Chloride intracellular channel protein (clic2), Danio rerio

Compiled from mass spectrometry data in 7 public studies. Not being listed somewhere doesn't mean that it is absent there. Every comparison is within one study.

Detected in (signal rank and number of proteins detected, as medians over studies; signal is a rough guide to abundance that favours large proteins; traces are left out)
- ventricle; rank 550 of 5000 (1 study)
- atrium; rank 730 of 5300 (1 study)
- heart; rank 670 of 1200 (1 study)
- endothelial cells; rank 880 of 2000 (1 study)
- larva; rank 1800 of 6000 (1 study)
- eye; rank 1400 of 2700 (1 study)
- larval trunk; rank 3100 of 5700 (1 study)
- liver; rank 3600 of 5200 (1 study)